## Protein composition of decellularized mouse spleen extracellular matrix (1 to 162 of 651)

Mouse spleen tissue was decellularized to leave its native extracellular matrix. The matrix was solubilized in a strong urea, thiourea and detergent buffer, and its proteins were identified and quantified by label-free mass spectrometry. Such native lymphoid-organ matrix is a reference for scaffolds used to build synthetic lymphoid organoids.

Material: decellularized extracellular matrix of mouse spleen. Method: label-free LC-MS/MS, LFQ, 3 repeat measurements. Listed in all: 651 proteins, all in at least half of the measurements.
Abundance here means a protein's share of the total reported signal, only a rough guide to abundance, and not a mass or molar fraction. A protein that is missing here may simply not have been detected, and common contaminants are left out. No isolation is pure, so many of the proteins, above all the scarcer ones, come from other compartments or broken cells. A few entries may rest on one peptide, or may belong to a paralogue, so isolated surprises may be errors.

| symbol | protein | abundance (%) | seen in | annotated in |
| --- | --- | --- | --- | --- |
| Col6a3 | Collagen, type VI, alpha 3 | 16 | 3/3 |  |
| Vim | Vimentin | 12 | 3/3 | cytoplasm and cytoskeleton |
| Des | Desmin | 5.6 | 3/3 | cytoplasm and myofibril |
| Col6a1 | Collagen alpha-1(VI) chain | 4.6 | 3/3 | secreted and extracellular space |
| Flna | Filamin-A | 4.3 | 3/3 | cytoplasm and cell cortex |
| Col6a2 | Collagen alpha-2(VI) chain | 4.2 | 3/3 | secreted and extracellular space |
| Actg1 | Actin, cytoplasmic 2 | 4.2 | 3/3 | cytoplasm and cytoskeleton |
| Fn1 | Fibronectin | 2.4 | 3/3 | secreted and extracellular space |
| Hspg2 | Basement membrane-specific heparan sulfate proteoglycan core protein | 2.4 | 3/3 |  |
| Tinagl1 | Tubulointerstitial nephritis antigen-like | 1.8 | 3/3 | secreted |
| Lmna | Prelamin-A/C | 1.8 | 3/3 | nucleus and nucleoplasm |
| H2ac20/Hist2h2aa1 | Histone H2A type 2-C | 1.5 | 3/3 | nucleus and chromosome |
| Actc1/Acta1 | Actin, alpha cardiac muscle 1 | 1.5 | 3/3 | cytoplasm and cytoskeleton |
| Tgm2 | Protein-glutamine gamma-glutamyltransferase 2 | 1.3 | 3/3 | cytoplasm and cytosol |
| Hist1h2bp/H2bc12/H2bc3/… | Histone H2B type 1-P | 1.2 | 3/3 | nucleus and chromosome |
| Actn4 | Alpha-actinin-4 | 1.1 | 3/3 | nucleus and cytoplasm |
| Myh9 | Myosin-9 | 1 | 3/3 | cytoplasm and cytoskeleton |
| Myl6 | Myosin light polypeptide 6 | 0.91 | 3/3 |  |
| Nid1 | Nidogen-1 | 0.78 | 3/3 | secreted and extracellular space |
| Col1a2 | Collagen alpha-2(I) chain | 0.76 | 3/3 | secreted and extracellular space |
| Serpinh1 | Serpin H1 | 0.76 | 3/3 | endoplasmic reticulum |
| Mfap4 | Microfibril-associated glycoprotein 4 | 0.72 | 3/3 | secreted and extracellular space |
| Lmnb1 | Lamin-B1 | 0.69 | 3/3 | nucleus |
| Actn1 | Alpha actinin 1a | 0.67 | 3/3 |  |
| Sptan1 | Spectrin alpha chain, non-erythrocytic 1 | 0.65 | 3/3 | cytoplasm and cytoskeleton |
| Tnxb | Tenascin X | 0.65 | 3/3 |  |
| Myh11 | Myosin-11 | 0.56 | 3/3 | melanosome and cytoplasm |
| Tubb4b/Tubb4a | Tubulin beta-4B chain | 0.55 | 3/3 | cytoplasm and cytoskeleton |
| Col1a1 | Collagen alpha-1(I) chain | 0.54 | 3/3 | secreted and extracellular space |
| Atp5f1a | ATP synthase F(1) complex subunit alpha, mitochondrial | 0.5 | 3/3 | mitochondrion and cell membrane |
| Tln1 | Talin-1 | 0.49 | 3/3 | cell projection and ruffle membrane |
| Nid2 | Nidogen-2 | 0.49 | 3/3 | secreted and extracellular space |
| Atp5f1b | ATP synthase F(1) complex catalytic subunit beta, mitochondrial | 0.47 | 3/3 | mitochondrion |
| Hsp90b1 | Endoplasmin | 0.38 | 3/3 | endoplasmic reticulum and sarcoplasmic reticulum lumen |
| Gapdh | Glyceraldehyde-3-phosphate dehydrogenase | 0.38 | 3/3 | cytoplasm and cytosol |
| Plec | Plectin | 0.37 | 3/3 | cytoplasm and cytoskeleton |
| Col12a1 | Collagen alpha-1(XII) chain | 0.35 | 3/3 | secreted and extracellular space |
| Myl9 | Myosin regulatory light polypeptide 9 | 0.34 | 3/3 | cytoplasm and cytoskeleton |
| Lamc1 | Laminin subunit gamma-1 | 0.33 | 3/3 | secreted and extracellular space |
| H3c2 | Histone H3.2 | 0.33 | 3/3 | nucleus and chromosome |
| Myl12a | Myosin, light chain 12A, regulatory, non-sarcomeric | 0.31 | 3/3 |  |
| Hspb1 | Heat shock protein beta-1 | 0.31 | 3/3 | cytoplasm and nucleus |
| Col14a1 | Collagen alpha-1(XIV) chain | 0.3 | 3/3 | secreted and extracellular space |
| Cavin1 | Caveolae-associated protein 1 | 0.29 | 3/3 | membrane and caveola |
| Hnrnpa3 | Heterogeneous nuclear ribonucleoprotein A3 | 0.28 | 3/3 | nucleus |
| Prelp | Prolargin | 0.27 | 3/3 | secreted and extracellular space |
| Tgfbi | Transforming growth factor-beta-induced protein ig-h3 | 0.27 | 3/3 | secreted and extracellular space |
| Tuba1b/Tuba1a/Tuba1c/… | Tubulin alpha-1B chain | 0.27 | 3/3 | cytoplasm and cytoskeleton |
| Npm1 | Nucleophosmin | 0.26 | 3/3 | nucleus and nucleolus |
| Vwa1 | von Willebrand factor A domain-containing protein 1 | 0.25 | 3/3 | secreted and extracellular space |
| Lamb2 | Laminin subunit beta-2 | 0.25 | 3/3 | secreted and extracellular space |
| Vdac1 | Non-selective voltage-gated ion channel VDAC1 | 0.24 | 3/3 | mitochondrion and cell membrane |
| Tubb5 | Tubulin beta-5 chain | 0.22 | 3/3 | cytoplasm and cytoskeleton |
| Tpm2 | Tropomyosin beta chain | 0.22 | 3/3 | cytoplasm and cytoskeleton |
| Immt | MICOS complex subunit Mic60 | 0.22 | 3/3 | mitochondrion |
| Lmnb2 | Lamin-B2 | 0.21 | 3/3 | nucleus |
| Ckap4 | Cytoskeleton-associated protein 4 | 0.21 | 3/3 | endoplasmic reticulum and cell membrane |
| Clu | Clusterin | 0.21 | 3/3 | secreted and nucleus |
| Dpt | Dermatopontin | 0.19 | 3/3 | secreted and extracellular space |
| Loxl1 | Lysyl oxidase homolog 1 | 0.19 | 3/3 | secreted and extracellular space |
| Sptbn1 | Spectrin beta chain, non-erythrocytic 1 | 0.19 | 3/3 | cytoplasm and cytoskeleton |
| H4c1 | Histone H4 | 0.19 | 3/3 | nucleus and chromosome |
| Lama5 | Laminin subunit alpha-5 | 0.19 | 3/3 | secreted and extracellular space |
| Sorbs2 | Sorbin and SH3 domain-containing protein 2 | 0.19 | 3/3 | cytoplasm and perinuclear region |
| Hspa8 | Heat shock cognate 71 kDa protein | 0.18 | 3/3 | cytoplasm and melanosome |
| Aldh2 | Aldehyde dehydrogenase, mitochondrial | 0.18 | 3/3 | mitochondrion |
| Cald1 | Caldesmon 1 | 0.18 | 3/3 |  |
| Eef1a1/Eef1a2 | Elongation factor 1-alpha 1 | 0.18 | 3/3 | cytoplasm and nucleus |
| Hnrnpm | Heterogeneous nuclear ribonucleoprotein M | 0.17 | 3/3 | nucleus |
| Col6a5 | Collagen alpha-5(VI) chain | 0.17 | 3/3 | secreted and extracellular space |
| Tnc | Tenascin | 0.17 | 3/3 | secreted and extracellular space |
| Dcn | Decorin | 0.17 | 3/3 | secreted and extracellular space |
| Phb1 | Prohibitin 1 | 0.15 | 3/3 | mitochondrion and nucleus |
| Itga2b | Integrin alpha-IIb | 0.14 | 3/3 | membrane |
| Acta2/Actg2 | Actin, aortic smooth muscle | 0.14 | 3/3 | cytoplasm and cytoskeleton |
| Bgn | Biglycan | 0.14 | 3/3 | secreted and extracellular space |
| Col18a1 | Collagen alpha-1(XVIII) chain | 0.14 | 3/3 | secreted and extracellular space |
| Banf1 | Barrier-to-autointegration factor | 0.13 | 3/3 | nucleus and chromosome |
| Csrp1 | Cysteine and glycine-rich protein 1 | 0.13 | 3/3 | nucleus |
| Hnrnph1 | Heterogeneous nuclear ribonucleoprotein H | 0.13 | 3/3 | nucleus and nucleoplasm |
| Sfpq | Splicing factor, proline- and glutamine-rich | 0.13 | 3/3 | nucleus and cytoplasm |
| Tagln | Transgelin | 0.12 | 3/3 | cytoplasm |
| Emilin1 | EMILIN-1 | 0.12 | 3/3 | secreted and extracellular space |
| Cct2 | T-complex protein 1 subunit beta | 0.12 | 3/3 | cytoplasm |
| Capza2 | F-actin-capping protein subunit alpha-2 | 0.12 | 3/3 |  |
| Hspa5 | Endoplasmic reticulum chaperone BiP | 0.12 | 3/3 | endoplasmic reticulum and melanosome |
| Phb2 | Prohibitin-2 | 0.12 | 3/3 | mitochondrion and cytoplasm |
| Canx | Calnexin | 0.12 | 3/3 | endoplasmic reticulum and mitochondrion |
| Coch | Cochlin | 0.11 | 3/3 | secreted and extracellular space |
| Cnn1 | Calponin-1 | 0.1 | 3/3 |  |
| Rpn2 | Dolichyl-diphosphooligosaccharide--protein glycosyltransferase subunit 2 | 0.1 | 3/3 | endoplasmic reticulum |
| Col5a2 | Collagen alpha-2(V) chain | 0.099 | 3/3 | secreted and extracellular space |
| Col6a4 | Collagen alpha-4(VI) chain | 0.099 | 3/3 | secreted and extracellular space |
| Tagln2 | Transgelin-2 | 0.097 | 3/3 |  |
| Vcl | Vinculin | 0.096 | 3/3 | cell membrane and cell junction |
| Vdac2 | Non-selective voltage-gated ion channel VDAC2 | 0.095 | 3/3 | mitochondrion and membrane |
| Mvp | Major vault protein | 0.095 | 3/3 | cytoplasm and nucleus |
| Ddx5 | Probable ATP-dependent RNA helicase DDX5 | 0.094 | 3/3 | nucleus and nucleolus |
| Actb | Actin, cytoplasmic 1 | 0.093 | 2/3 |  |
| Capzb | F-actin-capping protein subunit beta | 0.092 | 3/3 | cytoplasm and cytoskeleton |
| Chchd3 | MICOS complex subunit Mic19 | 0.092 | 3/3 | mitochondrion and cytoplasm |
| Coro1a | Coronin-1A | 0.091 | 3/3 | cytoplasm and cytoskeleton |
| Rps7 | Small ribosomal subunit protein eS7 | 0.088 | 3/3 | cytoplasm and cytoskeleton |
| Hnrnpa2b1 | Heterogeneous nuclear ribonucleoproteins A2/B1 | 0.088 | 3/3 | nucleus and nucleoplasm |
| Ssr1 | Translocon-associated protein subunit alpha | 0.086 | 3/3 | endoplasmic reticulum |
| Prph | Peripherin | 0.084 | 3/3 | cytoplasm and cytoskeleton |
| Myo1c | Unconventional myosin-Ic | 0.083 | 3/3 | cytoplasm and nucleus |
| Postn | Periostin | 0.083 | 3/3 | Golgi and secreted |
| Hspd1 | 60 kDa heat shock protein, mitochondrial | 0.083 | 3/3 | mitochondrion |
| Myh10 | Myosin-10 | 0.083 | 3/3 | cell projection and lamellipodium |
| Uqcrc2 | Cytochrome b-c1 complex subunit 2, mitochondrial | 0.083 | 3/3 | mitochondrion |
| Myl1/Myl3 | Myosin light chain 1/3, skeletal muscle isoform | 0.082 | 3/3 |  |
| Flnb | Filamin-B | 0.08 | 3/3 | cytoplasm and cell cortex |
| Tmod3 | Tropomodulin-3 | 0.078 | 3/3 | cytoplasm and cytoskeleton |
| Chmp4b | Charged multivesicular body protein 4b | 0.078 | 3/3 | cytoplasm and cytosol |
| Septin2 | Septin-2 | 0.078 | 3/3 | cytoplasm and cytoskeleton |
| Agrn | Agrin | 0.076 | 3/3 | synapse and cell membrane |
| Ahnak | AHNAK nucleoprotein (desmoyokin) | 0.075 | 3/3 |  |
| Atp5f1c | ATP synthase F(1) complex subunit gamma, mitochondrial | 0.074 | 3/3 | mitochondrion |
| Rps3 | Small ribosomal subunit protein uS3 | 0.073 | 3/3 | cytoplasm and nucleus |
| Hsp90ab1 | Heat shock protein HSP 90-beta | 0.072 | 3/3 | cytoplasm and melanosome |
| Acat1 | Acetyl-CoA acetyltransferase, mitochondrial | 0.071 | 3/3 | mitochondrion |
| Cfl1 | Cofilin-1 | 0.071 | 3/3 | nucleus and cytoplasm |
| Nono | Non-POU domain-containing octamer-binding protein | 0.069 | 3/3 | nucleus and nucleolus |
| Gsn | Gelsolin | 0.068 | 3/3 | cytoplasm and cytoskeleton |
| Stom | Stomatin | 0.066 | 3/3 | cell membrane and cytoplasm |
| Hadha | Trifunctional enzyme subunit alpha, mitochondrial | 0.065 | 3/3 | mitochondrion |
| Cox5a | Cytochrome c oxidase subunit 5A, mitochondrial | 0.065 | 3/3 | mitochondrion |
| Lama4 | Laminin subunit alpha-4 | 0.065 | 3/3 | secreted and extracellular space |
| Prdx1 | Peroxiredoxin-1 | 0.064 | 3/3 | cytoplasm |
| Rai14 | Ankycorbin | 0.063 | 3/3 | cytoplasm and cytoskeleton |
| Smc3 | Structural maintenance of chromosomes protein 3 | 0.063 | 3/3 | nucleus and chromosome |
| Synm | Synemin | 0.061 | 3/3 | cytoplasm and cytoskeleton |
| Hsd17b10 | 3-hydroxyacyl-CoA dehydrogenase type-2 | 0.06 | 3/3 | mitochondrion |
| Ndufb10 | NADH dehydrogenase [ubiquinone] 1 beta subcomplex subunit 10 | 0.058 | 3/3 | mitochondrion |
| Tcp1 | T-complex protein 1 subunit alpha | 0.057 | 3/3 | cytoplasm and cytosol |
| Aspn | Asporin | 0.057 | 3/3 | secreted and extracellular space |
| H3c1 | Histone H3.1 | 0.056 | 2/3 | nucleus and chromosome |
| Hnrnpf | Heterogeneous nuclear ribonucleoprotein F | 0.056 | 3/3 | nucleus and nucleoplasm |
| Tpm4 | Tropomyosin alpha-4 chain | 0.056 | 3/3 | cytoplasm and cytoskeleton |
| Gnb1 | Guanine nucleotide-binding protein G(I)/G(S)/G(T) subunit beta-1 | 0.054 | 3/3 |  |
| Tpr | Nucleoprotein TPR | 0.053 | 3/3 | nucleus and nuclear pore complex |
| Smc1a | Structural maintenance of chromosomes protein 1A | 0.051 | 3/3 | nucleus and chromosome |
| H2az2/H2az1 | Histone H2A.V | 0.051 | 3/3 | nucleus and chromosome |
| Fbln5 | Fibulin-5 | 0.051 | 3/3 | secreted and extracellular space |
| Cct4 | T-complex protein 1 subunit delta | 0.051 | 3/3 | cytoplasm and melanosome |
| Ddost | Dolichyl-diphosphooligosaccharide--protein glycosyltransferase 48 kDa subunit | 0.05 | 3/3 | endoplasmic reticulum |
| Kank2 | KN motif and ankyrin repeat domain-containing protein 2 | 0.05 | 3/3 | cytoplasm and mitochondrion |
| Pdia3 | Protein disulfide-isomerase A3 | 0.05 | 3/3 | endoplasmic reticulum and melanosome |
| Cltc | Clathrin heavy chain 1 | 0.048 | 3/3 | cytoplasmic vesicle membrane and membrane |
| Cct6a | T-complex protein 1 subunit zeta | 0.047 | 3/3 | cytoplasm |
| Synpo2 | Synaptopodin-2 | 0.047 | 3/3 |  |
| Fbl | rRNA 2'-O-methyltransferase fibrillarin | 0.047 | 3/3 | nucleus and nucleolus |
| H1-3 | Histone H1.3 | 0.046 | 3/3 | nucleus and chromosome |
| Rpn1 | Dolichyl-diphosphooligosaccharide--protein glycosyltransferase subunit 1 | 0.046 | 3/3 | endoplasmic reticulum |
| Pkm | Pyruvate kinase PKM | 0.046 | 3/3 | cytoplasm and nucleus |
| Cav1 | Caveolin-1 | 0.045 | 3/3 | Golgi and cell membrane |
| Palld | Palladin | 0.044 | 3/3 | cytoplasm and cytoskeleton |
| Ywhaz | 14-3-3 protein zeta/delta | 0.044 | 3/3 | cytoplasm and melanosome |
| Col15a1 | Collagen alpha-1(XV) chain | 0.044 | 3/3 | secreted and extracellular space |
| Col4a2 | Collagen alpha-2(IV) chain | 0.044 | 3/3 | secreted and extracellular space |
| Sun2 | SUN domain-containing protein 2 | 0.043 | 3/3 | nucleus and endosome membrane |

Collagen VI chains lead the list, and basement membrane components are prominent: perlecan (Hspg2), nidogen-1 and -2, laminin gamma-1 and beta-2, and Tinagl1. Desmin, smooth muscle myosin (Myh11) and Myl9 probably come from the smooth muscle of the splenic capsule and trabeculae and from vessel walls. Vimentin, histones, lamins and mitochondrial proteins show that cellular material persists after decellularization. The triplicates are technical repeats of one matrix preparation, not independent animals.